== Homo sapiens PABPC1, Polyadenylate-binding protein 1 (entries 1 to 295 of 1180) ==

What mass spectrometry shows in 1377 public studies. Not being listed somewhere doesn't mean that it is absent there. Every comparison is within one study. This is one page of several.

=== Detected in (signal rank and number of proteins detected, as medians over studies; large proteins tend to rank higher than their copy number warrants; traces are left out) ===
  VL-17A cells	#33 of 6100 (1 study)
  hESC-derived organoids	#42 of 7200 (1 study)
  OV81.2 cells	#48 of 7200 (1 study)
  WM-266-4 cells	#43 of 2500 (1 study)
  HEK293T cells (Homo sapiens with Severe acute respiratory syndrome coronavirus 2)	#63 of 5200 (1 study)
  KM12 cells	#75 of 6700 (1 study)
  MM6 cells	#71 of 5900 (1 study)
  CHME3 cells	#57 of 3800 (1 study)
  HUVEC-CS cells	#72 of 5900 (1 study)
  pluripotent stem cells	#71 of 5600 (1 study)
  SF188 cells	#54 of 2800 (1 study)
  NCI-H660 cells	#100 of 9500 (1 study)
  LUHMES cells	#71 of 4700 (2 studies, 38 to 100)
  A2780 cells	#82 of 6100 (4 studies, 53 to 140)
  T-ALL cells	#91 of 7500 (1 study)
  NCH82 cells	#55 of 2600 (1 study)
  T-REx-293 cells	#78 of 5200 (1 study)
  LS1034 cells	#96 of 7900 (1 study)
  UT-7 cells	#84 of 5900 (1 study)
  PLB-985 cells	#85 of 5900 (1 study)
  BT-20 cells	#100 of 8100 (1 study)
  liver sinusoidal endothelial cells	#92 of 6800 (1 study)
  UM-UC-3 cells	#72 of 4100 (2 studies, 59 to 85)
  GSC456 glioblastoma stem cells	#96 of 7000 (1 study)
  JHOC-5 cells	#100 of 6900 (2 studies, 86 to 120)
  KBM-7 cells	#110 of 7500 (1 study)
  OV231 cells	#100 of 7200 (1 study)
  kidney tubular epithelial cells	#120 of 9200 (1 study)
  IGROV1 cells	#90 of 5200 (1 study)
  ES-2 cells	#87 of 4800 (1 study)
  PSN1 cells	#120 of 8900 (1 study)
  tumor pericytes	#95 of 5600 (1 study)
  low-grade serous ovarian carcinoma cell lines	#94 of 5500 (1 study)
  Hs 578T cells	#96 of 5600 (2 studies, 60 to 130)
  OECM-1 cells	#100 of 6700 (1 study)
  SU.86.86 cells	#120 of 7900 (1 study)
  KG-1a cells	#100 of 6000 (1 study)
  1321N1 cells	#140 of 11000 (1 study)
  SK-N-BE(2) cells (Homo sapiens with Human alphaherpesvirus 3)	#99 of 5600 (1 study)
  NIH:OVCAR-3 cells	#93 of 4900 (1 study)
  Mono-Mac-6 cells	#100 of 6000 (1 study)
  SD-1 cells	#100 of 5700 (1 study)
  MOLT-4 cells	#96 of 5000 (1 study)
  SW480 cells	#110 of 6900 (7 studies, 67 to 1900)
  NT2-D1 cells	#95 of 4800 (1 study)
  A549 cells (Homo sapiens with Simian adenovirus Y25 with Severe acute respiratory syndrome coronavirus 2)	#110 of 6400 (1 study)
  embryonic stem cells	#120 of 7100 (6 studies, 82 to 350)
  SKM-1 cells	#110 of 6000 (1 study)
  SK-MEL-2 cells	#110 of 6600 (1 study)
  D283 Med cells	#140 of 9600 (1 study)
  RKO cells	#100 of 5200 (3 studies, 67 to 120)
  HT-29 cells	#120 of 7500 (5 studies, 65 to 300)
  embryoid bodies	#130 of 9000 (1 study)
  RS4;11 cells	#110 of 5800 (1 study)
  LNCaP-abl cells	#61 of 1900 (1 study)
  BJ-5ta cells	#110 of 6400 (1 study)
  EOL-1 cells	#110 of 5900 (1 study)
  SW620 cells	#100 of 5000 (6 studies, 55 to 250)
  C-28/I2 cells	#89 of 3800 (1 study)
  KG-1 cells	#110 of 6000 (1 study)
  MD55A3 cells	#130 of 7700 (1 study)
  HFFF2 cells (Homo sapiens with Human betaherpesvirus 5)	#120 of 6800 (1 study)
  A549 cells (Homo sapiens with Human adenovirus C serotype 5)	#110 of 5600 (1 study)
  HBEC3-KT cells	#99 of 4600 (1 study)
  NCI-H2030 cells	#110 of 5600 (2 studies, 90 to 130)
  LP-1 cells	#130 of 8100 (1 study)
  H1299 cells	#130 of 7300 (3 studies, 73 to 150)
  bladder cancer cell lines	#100 of 4900 (1 study)
  SCC61 cells	#85 of 3300 (1 study)
  glioma stem cells	#120 of 7000 (3 studies, 100 to 270)
  ABC-1 cells	#86 of 3300 (1 study)
  KM12C cells	#120 of 6800 (1 study)
  Ewing sarcoma cells	#130 of 7300 (1 study)
  SK-N-BE(2) cells	#110 of 5600 (1 study)
  mammary xenograft tumor (Homo sapiens with Mus musculus)	#140 of 8100 (1 study)
  NCI-H1568 cells	#130 of 7200 (1 study)
  VCaP cells	#130 of 7100 (1 study)
  SUIT-2 cells	#78 of 2500 (1 study)
  OCI-AML5 cells	#120 of 5900 (1 study)
  KM12SM cells	#130 of 6700 (1 study)
  OCI-Ly1 cells	#140 of 7900 (1 study)
  SET-2 cells	#120 of 5900 (1 study)
  stem cell-derived islets	#110 of 4700 (1 study)
  HPNE cells	#110 of 4900 (1 study)
  MEL202 R625G-DEG cells	#140 of 7900 (1 study)
  SIG-M5 cells	#120 of 5800 (1 study)
  SKOV3-IP1 cells	#130 of 6300 (1 study)
  HEL92.1.7 cells	#120 of 5800 (1 study)
  EA.hy926 cells	#140 of 7900 (2 studies, 130 to 160)
  PNT1A cells	#120 of 5300 (1 study)
  H441 cells	#140 of 7600 (3 studies, 120 to 340)
  SUM159PT cells	#130 of 6000 (4 studies, 100 to 440)
  BT-474 cells	#130 of 5800 (4 studies, 49 to 560)
  A549 cells (Homo sapiens with Influenza B virus)	#120 of 5300 (1 study)
  PL-21 cells	#130 of 5700 (1 study)
  lymphoma cell lines	#160 of 9100 (1 study)
  CaOV3 cells	#120 of 5000 (1 study)
  trophectoderm-like cells	#160 of 8600 (1 study)
  PC-3 cells	#120 of 5200 (7 studies, 50 to 210)
  MOLM-13 cells	#120 of 4800 (4 studies, 100 to 230)
  A549 cells (Homo sapiens with Influenza A virus)	#160 of 8600 (3 studies, 140 to 470)
  SW1463 cells	#160 of 8600 (1 study)
  BPH1 cells	#69 of 1600 (1 study)
  SW48 cells	#100 of 3400 (1 study)
  Huh7 cells (Homo sapiens with MERS coronavirus)	#150 of 6900 (1 study)
  Flp-In T-REx 293 cells	#160 of 8300 (1 study)
  AGS cells	#130 of 5300 (3 studies, 120 to 190)
  OVCAR-3 cells	#150 of 7300 (3 studies, 60 to 200)
  ACH-3P cells	#91 of 2600 (1 study)
  THP-1 cells (Homo sapiens with Semliki Forest virus)	#130 of 4900 (1 study)
  ML-2 cells	#140 of 5800 (1 study)
  HGEK-16 gingival keratinocytes	#100 of 3100 (1 study)
  T24 cells	#120 of 4400 (4 studies, 100 to 930)
  triple-negative breast cancer cells	#87 of 2300 (1 study)
  organotypic epidermis	#150 of 6700 (1 study)
  N/TERT keratinocytes	#130 of 4700 (1 study)
  KURAMOCHI cells	#130 of 5100 (1 study)
  prostate cancer cells	#130 of 4500 (4 studies, 25 to 170)
  urothelial tumor cells	#110 of 3700 (1 study)
  Expi293F cells	#110 of 3400 (1 study)
  A549-ACE2 cells	#140 of 5700 (2 studies, 110 to 180)
  brain microvascular endothelial cells	#130 of 4900 (5 studies, 120 to 400)
  MIA PaCa-2 cells	#130 of 5000 (10 studies, middle half 120 to 220)
  Huh7 cells (Homo sapiens with SARS coronavirus)	#150 of 6500 (1 study)
  luminal progenitor cells	#150 of 5800 (1 study)
  DKFZ-BT40 cells	#140 of 5600 (1 study)
  LS180 cells	#200 of 11000 (1 study)
  HPAF-II cells	#120 of 3800 (2 studies)
  TT cells	#170 of 8100 (1 study)
  PL45 cells	#96 of 2500 (1 study)
  iPSC-derived astrocytes (Homo sapiens with JC polyomavirus)	#170 of 7600 (1 study)
  OMM2.5 cells	#110 of 3400 (1 study)
  DLD-1 cells	#120 of 3800 (7 studies, 62 to 650)
  HEK293T cells	#130 of 4700 (42 studies, middle half 80 to 220)
  2102Ep cells	#110 of 3200 (1 study)
  iPSC-derived neurons	#150 of 5700 (4 studies, 140 to 840)
  HPDE cells	#99 of 2500 (1 study)
  A549-ACE2 cells (Homo sapiens with Severe acute respiratory syndrome coronavirus 2)	#150 of 5700 (2 studies, 110 to 190)
  A431/CCKBR cells	#120 of 3500 (1 study)
  SQ20B cells	#110 of 3200 (1 study)
  LM2 cells	#170 of 7400 (1 study)
  OE19 cells	#110 of 3200 (1 study)
  bone marrow reticulocytes	#83 of 1700 (1 study)
  A549 cells	#160 of 6200 (26 studies, middle half 110 to 220)
  Ramos cells	#130 of 4300 (4 studies, 69 to 200)
  MRC-5 cells (Homo sapiens with Simian adenovirus Y25 with Severe acute respiratory syndrome coronavirus 2)	#160 of 5900 (1 study)
  HAP1 cells	#170 of 7100 (7 studies, 100 to 420)
  cultured adipocytes	#160 of 6000 (1 study)
  Kasumi-1 cells	#140 of 4500 (3 studies, 92 to 700)
  C-33 A cells	#75 of 1400 (1 study)
  induced pluripotent stem cells	#170 of 6700 (17 studies, middle half 76 to 220)
  HL-60 cells	#150 of 5400 (5 studies, 77 to 2700)
  U2OS cells	#170 of 6600 (13 studies, middle half 93 to 260)
  ME-1 cells	#160 of 5800 (1 study)
  NCM460 cells	#75 of 1300 (1 study)
  GP2d cells	#160 of 6200 (1 study)
  urothelial tumoroids	#130 of 3800 (1 study)
  HCT116 cells	#160 of 5700 (28 studies, middle half 120 to 230)
  OPM-2 cells	#190 of 8100 (1 study)
  UPMD2 cells	#120 of 3200 (1 study)
  RD cells (Homo sapiens with Enterovirus A71)	#110 of 2600 (1 study)
  H1688 cells	#98 of 2200 (1 study)
  H226 cells	#120 of 3100 (1 study)
  WaGa cells (Homo sapiens with Merkel cell polyomavirus)	#140 of 4200 (1 study)
  RERF-LC-KJ cells	#120 of 3300 (1 study)
  92-1 cells	#120 of 2900 (1 study)
  U251 cells	#160 of 5400 (3 studies, 89 to 180)
  SK-OV-3 cells	#120 of 2900 (5 studies, 41 to 290)
  NB1 cells	#200 of 8300 (2 studies, 160 to 240)
  pancreatic neuroendocrine neoplasm	#180 of 7000 (1 study)
  SW1710 cells	#110 of 2500 (1 study)
  Caco-2 cells (Homo sapiens with Severe acute respiratory syndrome coronavirus 2)	#160 of 5200 (3 studies, 130 to 230)
  HCCLM3 cells	#170 of 5800 (1 study)
  medulloblastoma tumor	#200 of 8300 (1 study)
  MDA-MB-231 cells	#150 of 4600 (34 studies, middle half 110 to 230)
  LN-229 cells	#120 of 2900 (1 study)
  alveoli	#82 of 1400 (1 study)
  KYSE-270 cells	#200 of 8300 (1 study)
  LNCaP cells	#140 of 3700 (6 studies, 75 to 260)
  DKFZ-BT66 cells	#170 of 5700 (1 study)
  MV4-11 cells	#170 of 6000 (5 studies, 120 to 690)
  activated CD4+ T cells	#130 of 3400 (1 study)
  PC-3 and PC-3M cells	#120 of 2600 (1 study)
  MCF-7 cells	#140 of 4000 (29 studies, middle half 100 to 280)
  T2 cells	#160 of 4700 (1 study)
  low-density neutrophils	#130 of 3200 (1 study)
  pleura	#170 of 5500 (1 study)
  OVSAHO cells	#160 of 5000 (1 study)
  CHLA-266 cells	#120 of 2700 (1 study)
  HGEK-16 gingival keratinocytes (Homo sapiens with Aggregatibacter aphrophilus)	#130 of 3300 (1 study)
  trophectoderm stem cells	#120 of 3000 (1 study)
  honeycomb cyst airway	#140 of 3500 (1 study)
  N/TERT-1 keratinocytes	#190 of 6900 (1 study)
  naive pluripotent stem cells	#150 of 4300 (1 study)
  OVCAR-8 cells	#150 of 4100 (2 studies, 130 to 170)
  hepatic stellate cells	#190 of 6400 (1 study)
  22Rv1 cells	#170 of 5000 (8 studies, middle half 120 to 250)
  Burkitt lymphoma tumor	#160 of 4900 (1 study)
  MEG-01 cells	#200 of 7300 (2 studies, 170 to 240)
  Patu-T cells	#120 of 2800 (1 study)
  small airway	#120 of 2600 (1 study)
  T47D cells	#170 of 4800 (7 studies, 57 to 500)
  iPSC-derived podocytes	#140 of 3400 (1 study)
  SH-SY5Y cells	#200 of 7100 (13 studies, middle half 160 to 300)
  SK-MEL-28 cells	#200 of 7000 (2 studies, 180 to 230)
  MNT-1 cells	#180 of 5800 (2 studies, 180 to 190)
  LPS141 cells	#200 of 6600 (1 study)
  prostate tumor xenograft	#95 of 1500 (1 study)
  HGEK-16 gingival keratinocytes (Homo sapiens with Aggregatibacter aphrophilus with Aggregatibacter actinomycetemcomitans)	#140 of 3300 (1 study)
  ERα-CALUX cells	#170 of 4700 (1 study)
  H9 embryonic stem cells	#170 of 4600 (1 study)
  BT-549 cells	#190 of 5900 (4 studies, 51 to 270)
  Ewing sarcoma xenograft tumors (Homo sapiens with Mus musculus)	#180 of 5600 (1 study)
  PeTa cells	#150 of 3700 (1 study)
  HPAC cells	#120 of 2400 (1 study)
  SCaBER cells	#180 of 5400 (1 study)
  EGI-1 cells	#190 of 5800 (1 study)
  MKN cells	#120 of 2200 (1 study)
  NT2 cells	#200 of 6100 (2 studies, 91 to 300)
  AsPC-1 cells	#140 of 3200 (2 studies, 140 to 150)
  BT40 cells	#170 of 4600 (1 study)
  NCI-H1975 cells	#140 of 3000 (1 study)
  Huh7 cells	#210 of 6900 (13 studies, middle half 160 to 220)
  RCC4 cells	#200 of 6300 (1 study)
  stem cell-derived cerebral organoids	#190 of 5600 (1 study)
  dermal microvascular endothelial cells	#210 of 6700 (2 studies, 95 to 320)
  acute myeloid leukemia cells	#170 of 4300 (1 study)
  Ishikawa cells	#190 of 5400 (2 studies, 100 to 280)
  trophoblast stem cells	#170 of 4400 (1 study)
  HEK293 cells	#190 of 5400 (37 studies, middle half 150 to 270)
  PEO1 cells	#210 of 6300 (1 study)
  A431 cells	#200 of 6200 (2 studies, 98 to 310)
  colon cancer cells	#200 of 6100 (1 study)
  cerebral organoids	#200 of 5700 (6 studies, 89 to 920)
  ChiPS4 cells	#160 of 3900 (1 study)
  H4 neuroglioma cells	#160 of 3500 (1 study)
  RT-112 cells	#130 of 2600 (2 studies, 110 to 150)
  Capan-2 cells	#160 of 3700 (2 studies, 110 to 210)
  MKL-1 cells (Homo sapiens with Merkel cell polyomavirus)	#170 of 3900 (1 study)
  enteroids	#210 of 6300 (1 study)
  tumor	#210 of 6200 (1 study)
  Hep3B2.1-7 cells	#220 of 6600 (1 study)
  JSQ-3 cells	#160 of 3300 (1 study)
  1411H cells	#120 of 2100 (1 study)
  embryo	#95 of 1200 (1 study)
  OSU-CLL cells	#80 of 840 (1 study)
  astrocytes	#170 of 4000 (3 studies, 120 to 1000)
  SW480 and SW620 cells	#170 of 3700 (1 study)
  K562 cells	#220 of 6000 (22 studies, middle half 130 to 260)
  epithelium overlying fibroblastic foci	#140 of 2500 (1 study)
  HFE145 cells	#140 of 2400 (1 study)
  MFM223 and MDA-MB-231 cells	#230 of 6900 (1 study)
  lymphoblastoid cells	#170 of 3600 (2 studies, 150 to 180)
  NCI-H838 cells	#160 of 3100 (1 study)
  HMC3 cells	#250 of 8200 (1 study)
  HCC38 cells	#87 of 960 (1 study)
  MAST109 cells	#260 of 8700 (1 study)
  SiHa cells	#110 of 1400 (1 study)
  thymus	#160 of 3100 (1 study)
  Mast97 cells	#260 of 8700 (1 study)
  CFPAC-1 cells	#140 of 2300 (1 study)
  CD4+CCR6+ T cells	#200 of 5000 (1 study)
  HaCaT cells (Homo sapiens with Human alphaherpesvirus 1)	#220 of 5800 (1 study)
  HEL cells	#210 of 5500 (1 study)
  HGEK-16 gingival keratinocytes (Homo sapiens with Aggregatibacter actinomycetemcomitans)	#170 of 3300 (1 study)
  lentoid bodies	#270 of 8700 (1 study)
  HEK293A cells	#190 of 4400 (1 study)
  AC16 cells	#230 of 6500 (2 studies, 190 to 280)
  Huh1 cells	#220 of 5900 (2 studies, 210 to 230)
  Panc-1 cells	#210 of 5300 (7 studies, 120 to 530)
  BE(2)-C cells	#220 of 5400 (2 studies, 200 to 230)
  cultured breast cell line	#240 of 6900 (1 study)
  MCF7 and T47D cells	#260 of 7400 (1 study)
  CD4+ T cells	#220 of 5200 (4 studies, 81 to 290)
  neural stem cells	#280 of 8400 (2 studies, 250 to 310)
  LS174T cells	#210 of 4700 (2 studies, 67 to 350)
  bronchial epithelial cells (Homo sapiens with Severe acute respiratory syndrome-related coronavirus)	#220 of 5400 (1 study)
  glioblastoma stem cells	#160 of 2900 (2 studies, 160 to 170)
  DAOY cells	#230 of 5900 (2 studies, 78 to 390)
  143B cells	#200 of 4500 (1 study)
  H460 cells	#210 of 4800 (2 studies, 96 to 320)
  ovarian carcinoma	#200 of 4400 (1 study)
  bronchial epithelial cells (Homo sapiens with Severe acute respiratory syndrome coronavirus 2)	#220 of 5400 (1 study)
  Calu-3 cells (Homo sapiens with Severe acute respiratory syndrome coronavirus 2)	#260 of 7400 (4 studies, 130 to 1100)
  Caco-2 cells	#220 of 4900 (6 studies, 110 to 2000)
  iPSC-derived dopaminergic neurons	#290 of 8800 (1 study)
  fibroblasts (Homo sapiens with human cytomegalovirus)	#250 of 6600 (1 study)
  iPS cells	#180 of 3400 (5 studies, 68 to 230)
  meibomian gland carcinoma cells	#190 of 3800 (1 study)
  RPE1 cells	#170 of 3000 (6 studies, 120 to 210)
  VM-Cub-1 cells	#150 of 2400 (1 study)
  SeAx cells	#190 of 3500 (1 study)
  Flp-In 293 cells	#280 of 7700 (1 study)
  pheochromocytoma cells	#190 of 3600 (1 study)
  HFFF-TERT fibroblasts (Homo sapiens with Vaccinia virus)	#260 of 6900 (2 studies, 180 to 340)